**NCU00743 – Glycogen debranching enzyme in Neurospora crassa**

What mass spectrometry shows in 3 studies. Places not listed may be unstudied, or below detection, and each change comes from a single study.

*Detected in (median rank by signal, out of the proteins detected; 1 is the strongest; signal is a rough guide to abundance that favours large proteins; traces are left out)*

- mycelium: rank 31 of 3600 (1 study)
- conidia: rank 75 of 3600 (1 study)
- cultured cells: rank 230 of 3200 (2 studies, 170 to 290)